== Cops8 (COP9 signalosome complex subunit 8) in Rattus norvegicus ==

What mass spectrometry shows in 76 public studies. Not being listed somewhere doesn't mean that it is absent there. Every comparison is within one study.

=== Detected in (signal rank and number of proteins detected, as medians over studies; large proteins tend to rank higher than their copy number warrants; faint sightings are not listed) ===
spermatids; no. 660 of 4200 (1 study)
spermatocytes; no. 710 of 4300 (1 study)
cerebellar white matter; no. 870 of 4900 (1 study)
testis; no. 780 of 3000 (4 studies, 660 to 890)
cerebral cortex; no. 910 of 3900 (1 study)
spleen; no. 820 of 2600 (1 study)
heart ventricle; no. 770 of 2100 (1 study)
cerebellum molecular layer; no. 1200 of 5100 (1 study)
skeletal muscle; no. 880 of 2600 (2 studies, 860 to 910)
PC12 cells; no. 1000 of 3600 (3 studies, 860 to 1100)
Sertoli cells; no. 1300 of 4400 (1 study)
prostate; no. 1200 of 3900 (1 study)
kidney; no. 1300 of 4000 (6 studies, 1100 to 1900)
lung; no. 1500 of 5100 (3 studies, 1300 to 2800)
spinal cord; no. 1600 of 5500 (4 studies, 560 to 4200)
ovary; no. 1100 of 2400 (1 study)
muscle; no. 850 of 1400 (1 study)
heart; no. 1500 of 4300 (8 studies, middle half 1200 to 1800)
submandibular gland; no. 1600 of 4700 (1 study)
hippocampus; no. 1600 of 4400 (9 studies, middle half 1200 to 2300)
RCS cells; no. 1400 of 3400 (1 study)
right atrium; no. 1900 of 5700 (1 study)
spinal dorsal horn; no. 1000 of 1700 (1 study)
cardiac fibroblasts; no. 1300 of 2800 (1 study)
thymus; no. 1600 of 3800 (1 study)
C6 cells; no. 930 of 1300 (1 study)
astrocytes; no. 1600 of 3700 (1 study)
glomerulus; no. 2000 of 6200 (1 study)
left ventricle; no. 1900 of 5400 (1 study)
liver; no. 1600 of 3600 (8 studies, middle half 1200 to 1900)
left atrium; no. 2000 of 5600 (1 study)
NR8383 cells; no. 2100 of 6000 (1 study)
cardiomyocytes; no. 1700 of 4200 (2 studies, 1200 to 2200)
brain; no. 1500 of 3000 (8 studies, middle half 1100 to 1700)
primitive heart tube; no. 2300 of 7100 (1 study)
cortical neurons; no. 1600 of 3300 (2 studies, 1200 to 2000)
right ventricle; no. 2000 of 5300 (1 study)
medial amygdala; no. 1900 of 4500 (1 study)
primary hepatocytes; no. 1300 of 2200 (1 study)
frontal cortex; no. 2200 of 5800 (2 studies, 900 to 3500)
cultured neuronal cells; no. 2400 of 6300 (1 study)
heart left ventricle; no. 1800 of 3300 (4 studies, 1300 to 2100)
bone marrow mesenchymal stromal cells; no. 2800 of 7300 (1 study)
heart primordium; no. 2800 of 7200 (1 study)
neocortex; no. 2000 of 3300 (1 study)
atrial cardiomyocytes; no. 2300 of 4400 (1 study)
trigeminal ganglion; no. 2400 of 4800 (1 study)
kidney tubules; no. 2700 of 5900 (1 study)
INS-1 832/13 cells; no. 2200 of 3200 (1 study)
oligodendrocyte precursor cells; no. 2400 of 3400 (1 study)
INS-1E cells; no. 3400 of 6300 (2 studies, 1400 to 5500)
INS-1 cells; no. 3200 of 5000 (1 study)
neurointermediate lobe of pituitary; no. 4600 of 7400 (2 studies, 4500 to 4700)

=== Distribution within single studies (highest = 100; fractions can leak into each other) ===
testis 100, skeletal muscle 69, kidney 47, lung 35
fractions of INS-1E cells: cytoplasm 100, whole 29, membranes 8, nucleus 4

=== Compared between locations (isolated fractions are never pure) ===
cytoplasm vs total lysate — Rattus norvegicus INS-1E cells — 2.7x higher (n=3)
membrane fraction vs total lysate — Rattus norvegicus INS-1E cells — 3.4x lower (n=3)
nucleus vs total lysate — Rattus norvegicus INS-1E cells — 8.3x lower (n=3)
skeletal muscle vs liver, both fresh frozen — Rattus norvegicus — 1.6x higher (n=4)
leg muscle vs kidney — Rattus norvegicus — 1.6x higher (n=4)
testis vs liver, both fresh frozen — Rattus norvegicus — 2.7x higher (n=4)
testis vs kidney — Rattus norvegicus — 2.2x higher (n=4)
testis vs liver — Rattus norvegicus — 1.9x higher (n=3)